Protein abundance in wild-type Saccharomyces cerevisiae cells (1 to 409 of 2458)

Whole-cell protein extracts from wild-type baker's yeast were digested and labelled with heavy dimethyl groups. They served as a common reference spiked into strains in which regulatory sequences of FAS2 had been exchanged. FAS2 encodes the alpha subunit of the yeast fatty acid synthase, a large complex that it forms with the beta subunit encoded by FAS1.

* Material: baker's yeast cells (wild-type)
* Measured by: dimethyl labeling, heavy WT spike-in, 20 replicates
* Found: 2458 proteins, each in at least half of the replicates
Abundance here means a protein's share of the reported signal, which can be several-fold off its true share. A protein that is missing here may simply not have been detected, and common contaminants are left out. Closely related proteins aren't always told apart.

1. TDH3 – Glyceraldehyde-3-phosphate dehydrogenase 3  5%
2. ENO2 – Enolase 2  4.8%
3. TEF1 – Elongation factor 1-alpha  4.5%
4. PDC1 – Pyruvate decarboxylase isozyme 1  3.6%
5. CDC19 – Pyruvate kinase 1  3.4%
6. PGK1 – Phosphoglycerate kinase  2.8%
7. SSA1 – Heat shock protein SSA1  2.4%
8. ADH1 – Alcohol dehydrogenase 1  2.2%
9. EFT1 – Elongation factor 2  1.9%
10. SSB2 – Ribosome-associated molecular chaperone SSB2  1.8%
11. FBA1 – Fructose-bisphosphate aldolase  1.5%
12. HSC82 – ATP-dependent molecular chaperone HSC82  1.4%
13. GPM1 – Phosphoglycerate mutase 1  1.3%
14. YEF3 – Elongation factor 3A  1.1%
15. PMA1 – Plasma membrane ATPase 1  0.95%
16. RPL4A – Large ribosomal subunit protein uL4A  0.76%
17. RPS1B – Small ribosomal subunit protein eS1B  0.73%
18. SSA2 – Heat shock protein SSA2  0.65%
19. RPS3 – Small ribosomal subunit protein uS3  0.63%
20. PGI1 – Glucose-6-phosphate isomerase  0.62%
21. RPL8B – Large ribosomal subunit protein eL8B  0.61%
22. ACT1 – Actin  0.6%
23. ALD6 – Magnesium-activated aldehyde dehydrogenase, cytosolic  0.58%
24. RPL18B/RPL18A – Large ribosomal subunit protein eL18B  0.54%
25. RPS6B/RPS6A – Small ribosomal subunit protein eS6B  0.53%
26. TPI1 – Triosephosphate isomerase  0.53%
27. RPL3 – Large ribosomal subunit protein uL3  0.48%
28. RPP0 – Large ribosomal subunit protein uL10  0.48%
29. FAS2 – Fatty acid synthase subunit alpha  0.46%
30. ILV5 – Ketol-acid reductoisomerase, mitochondrial  0.44%
31. RPS18B/RPS18A – Small ribosomal subunit protein uS13B  0.44%
32. RPS4B/RPS4A – Small ribosomal subunit protein eS4B  0.43%
33. SSE1 – Heat shock protein homolog SSE1  0.43%
34. TIF1 – ATP-dependent RNA helicase eIF4A  0.42%
35. RPS9A – Small ribosomal subunit protein uS4A  0.4%
36. FAS1 – Fatty acid synthase subunit beta  0.39%
37. HXK2 – Hexokinase-2  0.39%
38. TSA1 – Peroxiredoxin TSA1  0.38%
39. TY1B-PL/TY1B-LR2/TY1B-DR4 – Transposon Ty1-PL Gag-Pol polyprotein  0.38%
40. TSL1 – Trehalose synthase complex regulatory subunit TSL1  0.37%
41. RPS19B/RPS19A – Small ribosomal subunit protein eS19B  0.37%
42. RPS5 – Small ribosomal subunit protein uS7  0.37%
43. RPS11B/RPS11A – Small ribosomal subunit protein uS17B  0.36%
44. RPL5 – Large ribosomal subunit protein uL18  0.35%
45. RPS17B/RPS17A – Small ribosomal subunit protein eS17B  0.35%
46. RPS2 – Small ribosomal subunit protein uS5  0.34%
47. RPL10 – Large ribosomal subunit protein uL16  0.34%
48. GPP1 – Glycerol-1-phosphate phosphohydrolase 1  0.33%
49. VMA1 – V-type proton ATPase catalytic subunit A  0.33%
50. SSC1 – Import motor subunit, mitochondrial  0.32%
51. RPL27B/RPL27A – Large ribosomal subunit protein eL27B  0.32%
52. TEF4 – Elongation factor 1-gamma 2  0.31%
53. RPL19B/RPL19A – Large ribosomal subunit protein eL19  0.31%
54. ACC1 – Acetyl-CoA carboxylase  0.3%
55. RPL15A – Large ribosomal subunit protein eL15A  0.3%
56. RPL2B/RPL2A – Large ribosomal subunit protein uL2B  0.3%
57. CPR1 – Peptidyl-prolyl cis-trans isomerase  0.29%
58. URA2 – Multifunctional protein URA2  0.29%
59. RPS27B/RPS27A – Small ribosomal subunit protein eS27B  0.28%
60. ASC1 – Small ribosomal subunit protein RACK1  0.28%
61. RPL23B/RPL23A – Large ribosomal subunit protein uL14B  0.28%
62. RPL1B/RPL1A – Large ribosomal subunit protein uL1B  0.28%
63. RPP2B – Large ribosomal subunit protein P2B  0.28%
64. RPL12B/RPL12A – Large ribosomal subunit protein uL11B  0.27%
65. RPS8B/RPS8A – Small ribosomal subunit protein eS8B  0.27%
66. RPL26B – Large ribosomal subunit protein uL24B  0.27%
67. RPL20B/RPL20A – Large ribosomal subunit protein eL20B  0.27%
68. RPS16B/RPS16A – Small ribosomal subunit protein uS9B  0.27%
69. MCM3 – DNA replication licensing factor MCM3  0.27%
70. RPL11B/RPL11A – Large ribosomal subunit protein uL5B  0.27%
71. RPS13 – Small ribosomal subunit protein uS15  0.27%
72. HSP60 – Heat shock protein 60, mitochondrial  0.26%
73. TKL1 – Transketolase 1  0.26%
74. RPS0A – Small ribosomal subunit protein uS2A  0.26%
75. POR1 – Non-selective voltage-gated ion channel 1  0.26%
76. RPL6B – Large ribosomal subunit protein eL6B  0.25%
77. IPP1 – Inorganic pyrophosphatase  0.25%
78. PFK1 – ATP-dependent 6-phosphofructokinase subunit alpha  0.25%
79. BMH1 – Protein BMH1  0.25%
80. TMA19 – Translationally-controlled tumor protein homolog  0.24%
81. EFB1 – Elongation factor 1-beta  0.24%
82. RPS7B – Small ribosomal subunit protein eS7B  0.24%
83. RPS24B/RPS24A – Small ribosomal subunit protein eS24B  0.23%
84. RPL16A – Large ribosomal subunit protein uL13A  0.23%
85. AHP1 – Peroxiredoxin AHP1  0.23%
86. RPL25 – Large ribosomal subunit protein uL23  0.23%
87. PAB1 – Polyadenylate-binding protein, cytoplasmic and nuclear  0.23%
88. CYS4 – Cystathionine beta-synthase  0.23%
89. RPL36B – Large ribosomal subunit protein eL36B  0.23%
90. RPL28 – Large ribosomal subunit protein uL15  0.22%
91. STM1 – Suppressor protein STM1  0.22%
92. MET6 – 5-methyltetrahydropteroyltriglutamate--homocysteine methyltransferase  0.22%
93. GND1 – 6-phosphogluconate dehydrogenase, decarboxylating 1  0.22%
94. CDC60 – Leucine--tRNA ligase, cytoplasmic  0.22%
95. RPS20 – Small ribosomal subunit protein uS10  0.22%
96. RPL9A – Large ribosomal subunit protein uL6A  0.2%
97. SHM2 – Serine hydroxymethyltransferase, cytosolic  0.2%
98. RPS12 – Small ribosomal subunit protein eS12  0.2%
99. RPL33A – Large ribosomal subunit protein eL33A  0.2%
100. ALA1 – Alanine--tRNA ligase, mitochondrial  0.2%
101. GRS1 – Glycine--tRNA ligase 1, mitochondrial  0.19%
102. VMA2 – V-type proton ATPase subunit B  0.19%
103. ADE6 – Phosphoribosylformylglycinamidine synthase  0.19%
104. RPP2A – Large ribosomal subunit protein P2A  0.19%
105. HYP2 – Eukaryotic translation initiation factor 5A-1  0.19%
106. RPL38 – Large ribosomal subunit protein eL38  0.19%
107. RPL21B/RPL21A – Large ribosomal subunit protein eL21B  0.18%
108. SSZ1 – Ribosome-associated complex subunit SSZ1  0.18%
109. RPL35B/RPL35A – Large ribosomal subunit protein uL29B  0.18%
110. SAH1 – Adenosylhomocysteinase  0.18%
111. RPS15 – Small ribosomal subunit protein uS19  0.18%
112. ILS1 – Isoleucine--tRNA ligase, cytoplasmic  0.18%
113. RPL16B – Large ribosomal subunit protein uL13B  0.18%
114. PFK2 – ATP-dependent 6-phosphofructokinase subunit beta  0.17%
115. GDH1 – NADP-specific glutamate dehydrogenase 1  0.17%
116. RPL24A – Large ribosomal subunit protein eL24A  0.17%
117. RPS31 – Ubiquitin-ribosomal protein eS31 fusion protein  0.17%
118. RPS7A – Small ribosomal subunit protein eS7A  0.17%
119. PSA1 – Mannose-1-phosphate guanyltransferase  0.16%
120. SES1 – Serine--tRNA ligase, cytoplasmic  0.16%
121. GUS1 – Glutamate--tRNA ligase, cytoplasmic  0.16%
122. KRS1 – Lysine--tRNA ligase, cytoplasmic  0.16%
123. MMF1 – Protein MMF1, mitochondrial  0.16%
124. OYE2 – NADPH dehydrogenase 2  0.16%
125. RPL32 – Large ribosomal subunit protein eL32  0.15%
126. ADK1 – Adenylate kinase  0.15%
127. TAL1 – Transaldolase  0.15%
128. STI1 – Heat shock protein STI1  0.15%
129. SCP160 – Protein SCP160  0.15%
130. RPS22B/RPS22A – Small ribosomal subunit protein uS8B  0.15%
131. DED1 – ATP-dependent RNA helicase DED1  0.15%
132. VAS1 – Valine--tRNA ligase, mitochondrial  0.15%
133. OLA1 – Obg-like ATPase 1  0.15%
134. PDI1 – Protein disulfide-isomerase  0.14%
135. KAR2 – Endoplasmic reticulum chaperone BiP  0.14%
136. EGD2 – Nascent polypeptide-associated complex subunit alpha  0.14%
137. CDC48 – Cell division control protein 48  0.14%
138. ZEO1 – Protein ZEO1  0.14%
139. DPS1 – Aspartate--tRNA ligase, cytoplasmic  0.14%
140. SOD1 – Superoxide dismutase [Cu-Zn]  0.14%
141. THR4 – Threonine synthase  0.13%
142. ILV3 – Dihydroxy-acid dehydratase, mitochondrial  0.13%
143. KAP123 – Importin subunit beta-4  0.13%
144. DED81 – Asparagine--tRNA ligase, cytoplasmic  0.13%
145. LEU1 – 3-isopropylmalate dehydratase  0.13%
146. TFC7 – Transcription factor tau 55 kDa subunit  0.13%, seen in 17 of 20
147. SAM2 – S-adenosylmethionine synthase 2  0.13%
148. HOM6 – Homoserine dehydrogenase  0.13%
149. RPS23B/RPS23A – Small ribosomal subunit protein uS12B  0.13%
150. ASN1 – Asparagine synthetase [glutamine-hydrolyzing] 1  0.13%
151. HSP104 – Heat shock protein 104  0.12%
152. SSB1 – Ribosome-associated molecular chaperone SSB1  0.12%
153. ARO8 – Aromatic/aminoadipate aminotransferase 1  0.12%
154. ATP1 – ATP synthase subunit alpha, mitochondrial  0.12%
155. ATP2 – ATP synthase subunit beta, mitochondrial  0.12%
156. RPL14A – Large ribosomal subunit protein eL14A  0.12%
157. ENO1 – Enolase 1  0.11%
158. IMD3 – Inosine-5'-monophosphate dehydrogenase 3  0.11%
159. GCN1 – eIF-2-alpha kinase activator GCN1  0.11%
160. TRX2 – Thioredoxin-2  0.11%
161. GUA1 – GMP synthase [glutamine-hydrolyzing]  0.11%
162. NOP56 – Nucleolar protein 56  0.11%
163. SEC53 – Phosphomannomutase  0.11%
164. THS1 – Threonine--tRNA ligase, cytoplasmic  0.1%
165. RNR4 – Ribonucleoside-diphosphate reductase small chain 2  0.1%
166. TDH2 – Glyceraldehyde-3-phosphate dehydrogenase 2  0.1%
167. ACO1 – Aconitate hydratase, mitochondrial  0.1%
168. TYS1 – Tyrosine--tRNA ligase, cytoplasmic  0.1%
169. YHR020W – Putative proline--tRNA ligase YHR020W  0.1%
170. RPL34A/RPL34B – Large ribosomal subunit protein eL34A  0.1%
171. ADE3 – C-1-tetrahydrofolate synthase, cytoplasmic  0.1%
172. PDR5 – Pleiotropic ABC efflux transporter of multiple drugs  0.099%
173. NOP1 – rRNA 2'-O-methyltransferase fibrillarin  0.098%
174. VMA4 – V-type proton ATPase subunit E  0.097%
175. TIF3 – Eukaryotic translation initiation factor 4B  0.096%
176. FPR1 – FK506-binding protein 1  0.093%
177. RPS25A/RPS25B – Small ribosomal subunit protein eS25A  0.092%
178. HOM2 – Aspartate-semialdehyde dehydrogenase  0.092%
179. BAT1 – Branched-chain-amino-acid aminotransferase, mitochondrial  0.092%
180. HSP150 – Cell wall mannoprotein HSP150  0.09%
181. GLN4 – Glutamine--tRNA ligase  0.09%
182. DBP2 – ATP-dependent RNA helicase DBP2  0.089%
183. ZUO1 – Zuotin  0.089%
184. CYS3 – Cystathionine gamma-lyase  0.088%
185. HHF1 – Histone H4  0.088%
186. TRP5 – Tryptophan synthase  0.088%
187. ACS2 – Acetyl-coenzyme A synthetase 2  0.087%
188. ERG13 – Hydroxymethylglutaryl-CoA synthase  0.086%
189. RPS28A/RPS28B – Small ribosomal subunit protein eS28A  0.086%
190. RPP1B – Large ribosomal subunit protein P1B  0.086%
191. YHB1 – Flavohemoprotein  0.085%
192. YDJ1 – Mitochondrial protein import protein MAS5  0.084%
193. PIL1 – Sphingolipid long chain base-responsive protein PIL1  0.083%
194. YDR341C – Arginine--tRNA ligase, cytoplasmic  0.083%
195. SGT2 – Small glutamine-rich tetratricopeptide repeat-containing protein 2  0.082%
196. NEW1 – [NU+] prion formation protein 1  0.082%
197. ERG10 – Acetyl-CoA acetyltransferase  0.082%
198. PYC2 – Pyruvate carboxylase 2  0.082%
199. ADE57 – Bifunctional purine biosynthetic protein ADE5,7  0.081%
200. VTC4 – Vacuolar transporter chaperone complex subunit 4  0.081%
201. ARB1 – ABC transporter ATP-binding protein ARB1  0.081%
202. MES1 – Methionine--tRNA ligase, cytoplasmic  0.081%
203. RPS1A – Small ribosomal subunit protein eS1A  0.08%
204. RPG1 – Eukaryotic translation initiation factor 3 subunit A  0.079%
205. HTA2/HTA1 – Histone H2A.2  0.078%
206. BFR1 – Nuclear segregation protein BFR1  0.078%
207. HIS4 – Histidine biosynthesis trifunctional protein  0.077%
208. ARF1 – ADP-ribosylation factor 1  0.077%
209. GPD1 – Glycerol-3-phosphate dehydrogenase [NAD(+)] 1  0.076%
210. GSP2 – GTP-binding nuclear protein GSP2/CNR2  0.075%
211. ASN2 – Asparagine synthetase [glutamine-hydrolyzing] 2  0.075%
212. ARC1 – tRNA-aminoacylation cofactor ARC1  0.075%
213. ILV2 – Acetolactate synthase catalytic subunit, mitochondrial  0.075%
214. ABP1 – Actin-binding protein  0.074%
215. CLU1 – Clustered mitochondria protein 1  0.074%
216. UBA1 – Ubiquitin-activating enzyme E1 1  0.074%
217. CHC1 – Clathrin heavy chain  0.073%
218. ADO1 – Adenosine kinase  0.073%
219. RPL6A – Large ribosomal subunit protein eL6A  0.072%
220. ADE17 – Bifunctional purine biosynthesis protein ADE17  0.071%
221. TPM1 – Tropomyosin-1  0.071%
222. SUB2 – ATP-dependent RNA helicase SUB2  0.071%
223. GCD11 – Eukaryotic translation initiation factor 2 subunit gamma  0.071%
224. VTC3 – Vacuolar transporter chaperone 3 complex subunit 3  0.07%
225. BGL2 – Glucan 1,3-beta-glucosidase  0.07%
226. SAM1 – S-adenosylmethionine synthase 1  0.07%
227. TRR1 – Thioredoxin reductase 1  0.07%
228. BAT2 – Branched-chain-amino-acid aminotransferase, cytosolic  0.069%
229. HTB2/HTB1 – Histone H2B.2  0.069%
230. RPL22A – Large ribosomal subunit protein eL22A  0.068%
231. COF1 – Cofilin  0.067%
232. RTN1 – Reticulon-like protein 1  0.067%
233. APE3 – Aminopeptidase Y  0.066%
234. CAM1 – Elongation factor 1-gamma 1  0.066%
235. NSR1 – Nuclear localization sequence-binding protein  0.066%
236. GVP36 – Protein GVP36  0.066%
237. LYS20 – Homocitrate synthase, cytosolic isozyme  0.066%
238. HHT1 – Histone H3  0.066%
239. HSP12 – 12 kDa heat shock protein  0.065%
240. FRS1 – Phenylalanine--tRNA ligase beta subunit  0.065%
241. LYS2 – L-2-aminoadipate reductase  0.065%
242. CDS1 – Phosphatidate cytidylyltransferase  0.065%
243. PUF6 – Pumilio homology domain family member 6  0.064%
244. FKS1 – 1,3-beta-glucan synthase component FKS1  0.064%
245. TDH1 – Glyceraldehyde-3-phosphate dehydrogenase 1  0.064%
246. HSP26 – Heat shock protein 26  0.064%
247. UGP1 – UTP--glucose-1-phosphate uridylyltransferase  0.064%
248. PET9 – ADP,ATP carrier protein 2  0.064%
249. ARO4 – Phospho-2-dehydro-3-deoxyheptonate aldolase, tyrosine-inhibited  0.063%
250. RPS10A/RPS10B – Small ribosomal subunit protein eS10A  0.061%
251. ZPR1 – Zinc finger chaperone ZPR1  0.061%
252. PRT1 – Eukaryotic translation initiation factor 3 subunit B  0.06%
253. CDC33 – Eukaryotic translation initiation factor 4E  0.06%
254. NOP58 – Nucleolar protein 58  0.06%
255. RPL37A – Large ribosomal subunit protein eL37A  0.059%
256. DUG1 – Cys-Gly metallodipeptidase DUG1  0.059%
257. FRS2 – Phenylalanine--tRNA ligase alpha subunit  0.059%
258. SFA1 – S-(hydroxymethyl)glutathione dehydrogenase  0.059%
259. RNR2 – Ribonucleoside-diphosphate reductase small chain 1  0.059%
260. LSP1 – Sphingolipid long chain base-responsive protein LSP1  0.058%
261. NIP1 – Eukaryotic translation initiation factor 3 subunit C  0.057%
262. SHM1 – Serine hydroxymethyltransferase, mitochondrial  0.057%
263. YRA1 – RNA annealing protein YRA1  0.057%
264. RRP5 – rRNA biogenesis protein RRP5  0.056%
265. FUN12 – Eukaryotic translation initiation factor 5B  0.056%
266. ADE12 – Adenylosuccinate synthetase  0.056%
267. VPS1 – Vacuolar protein sorting-associated protein 1  0.056%
268. AAT2 – Aspartate aminotransferase, cytoplasmic  0.056%
269. SUP35 – Eukaryotic peptide chain release factor GTP-binding subunit  0.056%
270. ERG6 – Sterol 24-C-methyltransferase ERG6  0.054%
271. YNL247W – Cysteine--tRNA ligase  0.054%
272. ADE13 – Adenylosuccinate lyase  0.054%
273. SAC6 – Fimbrin  0.054%
274. TRX1 – Thioredoxin-1  0.054%
275. ACB1 – Acyl-CoA-binding protein  0.054%
276. SCS2 – Vesicle-associated membrane protein-associated protein SCS2  0.054%
277. RPL42B/RPL42A – Large ribosomal subunit protein eL42B  0.053%
278. GAS1 – 1,3-beta-glucanosyltransferase GAS1  0.053%
279. MBF1 – Multiprotein-bridging factor 1  0.053%
280. SEC31 – Protein transport protein SEC31  0.053%
281. HSP10 – 10 kDa heat shock protein, mitochondrial  0.053%
282. PDA1 – Pyruvate dehydrogenase E1 component subunit alpha, mitochondrial  0.053%
283. GLK1 – Glucokinase-1  0.053%
284. RPL30 – Large ribosomal subunit protein eL30  0.052%
285. ERG20 – Farnesyl pyrophosphate synthase  0.051%
286. GLY1 – Low specificity L-threonine aldolase  0.051%
287. ECM33 – Cell wall protein ECM33  0.051%
288. CPR6 – Peptidyl-prolyl cis-trans isomerase CPR6  0.051%
289. RPP1A – Large ribosomal subunit protein P1A  0.05%
290. DYS1 – Deoxyhypusine synthase  0.05%
291. WTM1 – Transcriptional modulator WTM1  0.05%
292. ALD4 – Potassium-activated aldehyde dehydrogenase, mitochondrial  0.049%
293. CPA2 – Carbamoyl phosphate synthase arginine-specific large chain  0.049%
294. GUK1 – Guanylate kinase  0.049%
295. MRH1 – Protein MRH1  0.049%
296. IDP1 – Isocitrate dehydrogenase [NADP], mitochondrial  0.048%
297. LIA1 – Deoxyhypusine hydroxylase  0.048%
298. GLT1 – Glutamate synthase [NADH]  0.048%
299. GET3 – ATPase GET3  0.047%
300. SIS1 – Protein SIS1  0.047%
301. TIF5 – Eukaryotic translation initiation factor 5  0.047%
302. ARO1 – Pentafunctional AROM polypeptide  0.046%
303. RPL39 – Large ribosomal subunit protein eL39  0.046%
304. CCT2 – T-complex protein 1 subunit beta  0.045%
305. ARO2 – Chorismate synthase ARO2  0.045%
306. SSD1 – Protein SSD1  0.045%
307. NPL3 – Serine/arginine (SR)-type shuttling mRNA binding protein NPL3  0.045%
308. RPN2 – 26S proteasome regulatory subunit RPN2  0.044%
309. SPE3 – Spermidine synthase SPE3  0.044%
310. VMA5 – V-type proton ATPase subunit C  0.044%
311. IDH1 – Isocitrate dehydrogenase [NAD] subunit 1, mitochondrial  0.044%
312. HXK1 – Hexokinase-1  0.043%
313. DAK1 – Dihydroxyacetone kinase 1  0.043%
314. SRP54 – Signal recognition particle subunit SRP54  0.043%
315. RPA190 – DNA-directed RNA polymerase I subunit RPA190  0.043%
316. SUP45 – Eukaryotic peptide chain release factor subunit 1  0.043%
317. PHO88 – SRP-independent targeting protein 3  0.042%
318. TIF4631 – Eukaryotic initiation factor 4F subunit p150  0.042%
319. SBP1 – Single-stranded nucleic acid-binding protein  0.042%
320. VMA13 – V-type proton ATPase subunit H  0.042%
321. SRP1 – Importin subunit alpha  0.042%
322. YDL124W – NADPH-dependent alpha-keto amide reductase  0.042%
323. PDB1 – Pyruvate dehydrogenase E1 component subunit beta, mitochondrial  0.042%
324. SAR1 – Small COPII coat GTPase SAR1  0.042%
325. SEC14 – SEC14 cytosolic factor  0.041%
326. DLD3 – D-2-hydroxyglutarate--pyruvate transhydrogenase DLD3  0.041%
327. HTS1 – Histidine--tRNA ligase, mitochondrial  0.041%
328. PMI40 – Mannose-6-phosphate isomerase  0.041%
329. CCT8 – T-complex protein 1 subunit theta  0.041%
330. TUB2 – Tubulin beta chain  0.041%
331. CMD1 – Calmodulin  0.041%
332. RLI1 – Translation initiation factor RLI1  0.04%
333. GLN1 – Glutamine synthetase  0.04%
334. XRN1 – 5'-3' exoribonuclease 1  0.04%
335. CCT3 – T-complex protein 1 subunit gamma  0.04%
336. APE2 – Aminopeptidase 2, mitochondrial  0.04%
337. ADE1 – Phosphoribosylaminoimidazole-succinocarboxamide synthase  0.04%
338. VTC2 – Vacuolar transporter chaperone complex subunit 2  0.039%
339. FPR3 – Peptidyl-prolyl cis-trans isomerase  0.039%
340. ADH3 – Alcohol dehydrogenase 3, mitochondrial  0.038%
341. FUR1 – Uracil phosphoribosyltransferase  0.038%
342. RPS9B – Small ribosomal subunit protein uS4B  0.037%
343. URA7 – CTP synthase 1  0.037%
344. TRP2 – Anthranilate synthase component 1  0.037%
345. LYS9 – Saccharopine dehydrogenase [NADP(+), L-glutamate-forming]  0.037%
346. WRS1 – Tryptophan--tRNA ligase, cytoplasmic  0.037%
347. CBF5 – H/ACA ribonucleoprotein complex subunit CBF5  0.037%
348. HSP82 – ATP-dependent molecular chaperone HSP82  0.036%
349. SUI2 – Eukaryotic translation initiation factor 2 subunit alpha  0.036%
350. EDE1 – EH domain-containing and endocytosis protein 1  0.036%
351. COP1 – Coatomer subunit alpha  0.036%
352. LAT1 – Dihydrolipoyllysine-residue acetyltransferase component of pyruvate dehydrogenase complex, mitochondrial  0.036%
353. MET7 – Folylpolyglutamate synthase  0.036%
354. SPF1 – Endoplasmic reticulum transmembrane helix translocase  0.036%
355. EGD1 – Nascent polypeptide-associated complex subunit beta-1  0.035%
356. SUI3 – Eukaryotic translation initiation factor 2 subunit beta  0.035%
357. NAM9 – Small ribosomal subunit protein uS4m  0.035%, seen in 15 of 20
358. SPT16 – FACT complex subunit SPT16  0.035%
359. LEU4 – 2-isopropylmalate synthase  0.035%
360. PEP4 – Saccharopepsin  0.035%
361. SCT1 – Glycerol-3-phosphate O-acyltransferase 1  0.035%, seen in 18 of 20
362. ALD5 – Aldehyde dehydrogenase 5, mitochondrial  0.035%
363. HIS1 – ATP phosphoribosyltransferase  0.034%
364. MDH1 – Malate dehydrogenase, mitochondrial  0.034%
365. CWP1 – Cell wall protein CWP1  0.034%
366. TPS2 – Trehalose-phosphatase  0.034%
367. GPP2 – Glycerol-1-phosphate phosphohydrolase 2  0.034%
368. RPN1 – 26S proteasome regulatory subunit RPN1  0.034%
369. URA1 – Dihydroorotate dehydrogenase (fumarate)  0.033%
370. PRO2 – Gamma-glutamyl phosphate reductase  0.033%
371. ERG11 – Lanosterol 14-alpha demethylase CYP51  0.033%
372. LPD1 – Dihydrolipoyl dehydrogenase, mitochondrial  0.033%
373. RPL4B – Large ribosomal subunit protein uL4B  0.033%
374. YCP4 – Flavoprotein-like protein YCP4  0.033%
375. VPH1 – V-type proton ATPase subunit a, vacuolar isoform  0.033%
376. SER1 – Phosphoserine aminotransferase  0.033%
377. ILV1 – Threonine dehydratase, mitochondrial  0.032%
378. MIS1 – C-1-tetrahydrofolate synthase, mitochondrial  0.032%
379. CYC8 – General transcriptional corepressor CYC8  0.032%
380. SEC27 – Coatomer subunit beta'  0.032%
381. YRB1 – Ran-specific GTPase-activating protein 1  0.032%
382. TCP1 – T-complex protein 1 subunit alpha  0.032%
383. SER3 – D-3-phosphoglycerate dehydrogenase 1  0.032%
384. SEC26 – Coatomer subunit beta  0.032%
385. NOP7 – Pescadillo homolog  0.032%
386. PEX25 – Peroxisomal membrane protein PEX25  0.031%
387. CCT7 – T-complex protein 1 subunit eta  0.031%
388. THR1 – Homoserine kinase  0.031%
389. DPM1 – Dolichol-phosphate mannosyltransferase  0.031%
390. NTF2 – Nuclear transport factor 2  0.031%
391. IDH2 – Isocitrate dehydrogenase [NAD] subunit 2, mitochondrial  0.031%
392. YKT6 – Synaptobrevin homolog YKT6  0.031%
393. SRV2 – Adenylyl cyclase-associated protein  0.031%
394. APT1 – Adenine phosphoribosyltransferase 1  0.031%
395. HRI1 – Protein HRI1  0.03%
396. APA1 – Protein APA1  0.03%
397. SEC21 – Coatomer subunit gamma  0.03%
398. TOM70 – Mitochondrial import receptor subunit TOM70  0.03%
399. FAA4 – Long-chain-fatty-acid--CoA ligase 4  0.03%
400. RPA135 – DNA-directed RNA polymerase I subunit RPA135  0.03%
401. PRO3 – Pyrroline-5-carboxylate reductase  0.03%
402. ZWF1 – Glucose-6-phosphate 1-dehydrogenase  0.029%
403. DBP5 – ATP-dependent RNA helicase DBP5  0.029%
404. FRD1 – Fumarate reductase 1  0.029%
405. YMR226C – NADP-dependent 3-hydroxy acid dehydrogenase  0.029%
406. SEC23 – Protein transport protein SEC23  0.029%
407. DBP3 – ATP-dependent RNA helicase DBP3  0.029%
408. RPL26A – Large ribosomal subunit protein uL24A  0.029%
409. GFA1 – Glutamine--fructose-6-phosphate aminotransferase [isomerizing]  0.028%

Glycolytic and fermentative enzymes such as TDH3, ENO2, PDC1, CDC19 and ADH1 lead the list, together with translation elongation factors, chaperones and ribosomal proteins. This is the expected profile of yeast growing on glucose. Both fatty acid synthase subunits, FAS2 and FAS1, rank among the more abundant proteins at similar levels. Values are shares of total protein intensity, not absolute amounts. The 20 replicates are measurements of a common wild-type reference spiked into each sample, not independent cultures.